# SPRY1 – Protein sprouty homolog 1 in Homo sapiens [O43609]

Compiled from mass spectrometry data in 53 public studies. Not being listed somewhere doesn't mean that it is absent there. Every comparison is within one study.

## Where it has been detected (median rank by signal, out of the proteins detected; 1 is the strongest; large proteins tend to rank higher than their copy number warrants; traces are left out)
  ovarian clear cell carcinoma cells [rank 2400 of 6100 (1 study)]
  cancer cell lines [rank 3100 of 7300 (1 study)]
  NCI-H2030 cells [rank 3400 of 7900 (1 study)]
  A2780 cells [rank 3700 of 7600 (2 studies, 3500 to 3800)]
  low-grade serous ovarian carcinoma cell lines [rank 3100 of 5500 (1 study)]
  pancreatic cancer cells [rank 3500 of 5900 (2 studies, 2000 to 5000)]
  SK-MEL-2 cells [rank 4100 of 8000 (1 study)]
  RD cells [rank 4100 of 7700 (2 studies, 3000 to 5100)]
  LS180 cells [rank 5000 of 11000 (1 study)]
  SK-N-BE(2) cells [rank 4300 of 7600 (1 study)]
  PSN1 cells [rank 5000 of 8900 (1 study)]
  Flp-In T-REx 293 cells [rank 4800 of 8300 (1 study)]
  MIA PaCa-2 cells [rank 4300 of 6500 (2 studies, 4200 to 4400)]
  WM239A cells [rank 4500 of 7200 (1 study)]
  HepG2 cells [rank 5000 of 8200 (3 studies, 2400 to 5500)]
  LM2 cells [rank 4800 of 7400 (1 study)]
  PC-3 cells [rank 6200 of 9000 (1 study)]
  SK-MEL-28 cells [rank 7000 of 11000 (1 study)]

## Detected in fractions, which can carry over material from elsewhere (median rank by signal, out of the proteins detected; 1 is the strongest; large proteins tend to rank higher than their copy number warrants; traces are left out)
  SK-N-AS cells, plasma membrane [rank 1300 of 4400 (1 study)]

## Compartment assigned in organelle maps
  Golgi apparatus, including endosome and lysosome (UniProt gives cytoplasm and membrane) [HCC827 cells, NCI-H322 cells, U251 cells]

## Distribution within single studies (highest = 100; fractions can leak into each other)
  autonomic ganglia cancer cell lines 100, endometrium cancer cell lines 42, ovary cancer cell lines 35, pancreas cancer cell lines 34, down to bone cancer cell lines 2
  CAL-51 cells 100, HCC1419 cells 29, HCC1143 cells 24, T47D cells 11, down to SUM149PT cells 8
  SH-4 cells 100, SK-MEL-1 cells 44, SK-MEL-3 cells 17, G-361 cells 11, down to RPMI-7951 cells 8
  CCRF-CEM cells 100, TALL-104 cells 68, MOLT-13 cells 57, LC4-1 cells 47, down to DND-41 cells 7
  fractions of HEK293T cells: microsomes 100, REEP5-positive ER membrane vesicles 56, whole 19

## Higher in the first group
  KRAS G12D vs wild-type KRAS expression — human HEK293 Flp-In T-REx cells with tetracycline-induced KRAS-APEX2 fusion — 3.4x (n=3)
  KRAS G13D vs wild-type KRAS expression — human HEK293 Flp-In T-REx cells with tetracycline-induced KRAS-APEX2 fusion — 2.2x (n=3)
  1 mM FAC vs untreated — human Huh7 hepatoma cells — 1.6x (n=4)
  10 mM FAC vs untreated — human Huh7 hepatoma cells — 2.7x (n=4)
  1 mM FAC with copper vs untreated — human Huh7 hepatoma cells — 2.1x (n=4)
  10 mM FAC with copper vs untreated — human Huh7 hepatoma cells — 2.1x (n=4)
  day 4 vs day 0 of neuronal differentiation — H9 human embryonic stem cells differentiating into induced neurons by NGN2 induction — 2.9x (n=2)
  day 6 vs day 0 of neuronal differentiation — H9 human embryonic stem cells differentiating into induced neurons by NGN2 induction — 3x (n=2)
  day 8 vs day 0 of neuronal differentiation — H9 human embryonic stem cells differentiating into induced neurons by NGN2 induction — 2.7x (n=2)
  day 10 vs day 0 of neuronal differentiation — H9 human embryonic stem cells differentiating into induced neurons by NGN2 induction — 2.4x (n=2)
  day 12 vs day 0 of neuronal differentiation — H9 human embryonic stem cells differentiating into induced neurons by NGN2 induction — 2.5x (n=2)
  wild-type FLI1 overexpression vs empty vector — human MEG-01 megakaryoblastic cells — 2.1x (n=4)
  triciribine (24 h) vs DMSO (24 h) — human P12-ICHIKAWA T-cell acute lymphoblastic leukemia cells — 1.4x (n=4)
  rosiglitazone vs DMSO (4 days) — in vitro differentiated human SGBS adipocytes — 2.3x (n=4)
  10 µM TBBPA vs DMSO (4 days) — in vitro differentiated human SGBS adipocytes — 1.6x (n=4)
  10 µM TBBPS vs DMSO (4 days) — in vitro differentiated human SGBS adipocytes — 1.8x (n=4)
  10 µM TCBPS vs DMSO (4 days) — in vitro differentiated human SGBS adipocytes — 1.9x (n=4); this study has 2 more such comparisons
  heterozygous USP7 knockout vs wild type, undifferentiated — human SH-SY5Y neuroblastoma cells — 3.5x (n=3)
  FT671 vs DMSO, undifferentiated — human SH-SY5Y neuroblastoma cells — 8.2x (n=3)
  EZH2 inhibitor vs DMSO — human SU-DHL-6 diffuse large B cell lymphoma cells — 1.5x (n=4)
  SW620 vs SW480 cells — human SW620 colorectal adenocarcinoma cells vs human SW480 colorectal adenocarcinoma cells — 1.3x (n=3)
  chloroquine vs untreated — small extracellular vesicles from human triple-negative breast cancer cells — 1.4x (n=3)

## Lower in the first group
  vemurafenib (24 h) vs untreated — human A375 melanoma cells — 1.9x (n=3)
  CR-1-31-B (10 nM, 36 h) vs DMSO — human A375 melanoma cells — quantified only in A375 DMSO (n=4)
  EBV infection (4 days) vs uninfected — primary B cells isolated from human peripheral blood and cultured — 2x (n=3)
  EBV infection (7 days) vs uninfected — primary B cells isolated from human peripheral blood and cultured — 1.9x (n=3)
  EBV infection (14 days) vs uninfected — primary B cells isolated from human peripheral blood and cultured — 2.2x (n=3)
  EBV infection (28 days) vs uninfected — primary B cells isolated from human peripheral blood and cultured — 3.1x (n=3)
  MG132 vs DMSO in complete medium — human HEK293T cells — 1.6x (n=4)
  MG132 vs DMSO in cysteine-free medium — human HEK293T cells — 1.8x (n=4)
  MLN4924 vs DMSO in cysteine-free medium — human HEK293T cells — 1.7x (n=4)
  day 1 vs day 0 of neuronal differentiation — H9 human embryonic stem cells differentiating into induced neurons by NGN2 induction — 1.4x (n=2)
  day 2 vs day 0 of neuronal differentiation — H9 human embryonic stem cells differentiating into induced neurons by NGN2 induction — 1.5x (n=2)
  RMC-7977 (168 h) vs DMSO — human PANC-1 pancreatic cancer cells — 1.8x (n=3)
  day 3 vs day 0 of neuronal induction, 2D culture — human ReNcell neural stem cells differentiated into neurons — 2.8x (n=2)
  day 8 vs day 0 of neuronal induction, 2D culture — human ReNcell neural stem cells differentiated into neurons — 2.2x (n=2)
  day 18 vs day 0 of neuronal induction, 2D culture — human ReNcell neural stem cells differentiated into neurons — 3.6x (n=2)
  day 3 vs day 0 of neuronal induction, 3D culture — human ReNcell neural stem cells differentiated into neurons — 3x (n=2); this study has 2 more such comparisons
  BCH-HSP-C01 vs DMSO vehicle, in AP4B1 wild type cells — retinoic acid-differentiated human SH-SY5Y neuroblastoma cells — 1.7x (n=6)
  BCH-HSP-C01 vs DMSO vehicle, in AP4B1 knockout cells — retinoic acid-differentiated human SH-SY5Y neuroblastoma cells — 1.8x (n=6)
  differentiated vs undifferentiated, wild type — human SH-SY5Y neuroblastoma cells — quantified only in Undiff WT (n=3)
  MPP8 knockout vs non-targeting control — human SK-N-BE2 neuroblastoma cells expressing Cas9 — quantified only in NTC control (n=3)
  acidic pH 6.4 vs pH 7.4, both in hypoxia — human SW1222 colorectal cancer cells — 2x (n=3)

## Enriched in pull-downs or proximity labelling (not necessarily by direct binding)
  wild-type KRAS PhastID pull-down vs no-bait control — PhastID proximity-labeling streptavidin pull-downs from human A549 cells — quantified only in KRAS WT bait (n=3)
  KRAS G12C PhastID pull-down vs no-bait control — PhastID proximity-labeling streptavidin pull-downs from human A549 cells — quantified only in KRAS G12C bait (n=3)
  KRAS G12D PhastID pull-down vs no-bait control — PhastID proximity-labeling streptavidin pull-downs from human A549 cells — quantified only in KRAS G12D bait (n=3)
  FLAG-ACAD11 pull-down vs empty vector control pull-down — anti-FLAG pull-downs from human HEK293 cells — 14x (n=5)
  EGFP-MAST1 truncation mast27 pull-down vs EGFP alone — GFP-Trap pull-downs from human HEK293 cells overexpressing EGFP-tagged constructs — quantified only in MAST1 trunc 27 (n=3)
  EGFP-MAST1 truncation mast116 pull-down vs EGFP alone — GFP-Trap pull-downs from human HEK293 cells overexpressing EGFP-tagged constructs — quantified only in MAST1 trunc 116 (n=3)
  EGFP-MAST1 truncation mast168 pull-down vs EGFP alone — GFP-Trap pull-downs from human HEK293 cells overexpressing EGFP-tagged constructs — quantified only in MAST1 trunc 168 (n=3)

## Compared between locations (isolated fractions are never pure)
  microsomes vs cell lysate — human HEK293T cells expressing cleavable epitope-tagged REEP5 — 4.3x higher (n=3)

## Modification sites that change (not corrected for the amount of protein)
  S40 phosphorylation (O43609): vvDD-IL2 vaccinia virus infection vs mock — human PANC-1 pancreatic carcinoma cells — 1.5x higher (n=4)
  Y53 phosphorylation (O43609): LY2874455 (100 nM) vs FGF1 (100 ng/ml) — human RMS559 rhabdomyosarcoma cells (FGFR4 V550L) — 6.7x lower (n=3)